Polar metabolites in plasma of fasted male C57BL/6 mice after 6 h at 4°C versus room temperature

Adult male mice fitted with arterial catheters were held without food for six hours, either at room temperature or in the cold at 4°C. Arterial plasma was then analysed by hydrophilic-interaction LC-MS in positive ion mode. Acute cold triggers thermogenesis, mainly in brown adipose tissue and muscle, and this raises whole-body fuel use. Only a small panel of polar metabolites was quantified.

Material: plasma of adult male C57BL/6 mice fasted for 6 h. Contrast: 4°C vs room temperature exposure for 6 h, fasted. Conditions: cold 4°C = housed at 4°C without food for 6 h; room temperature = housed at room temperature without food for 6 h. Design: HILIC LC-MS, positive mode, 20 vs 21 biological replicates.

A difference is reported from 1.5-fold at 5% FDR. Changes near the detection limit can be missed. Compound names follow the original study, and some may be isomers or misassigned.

Of 16 compounds compared, none was higher and 2 lower in “cold 4°C” than in “room temperature”.

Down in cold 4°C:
Pipecolic acid  1.6-fold
Threonine  1.5-fold

Threonine and pipecolic acid, a lysine catabolite, are lower after cold exposure. This fits a higher demand for amino acids during thermogenesis. Because both groups were fasted, the comparison isolates temperature, not feeding state.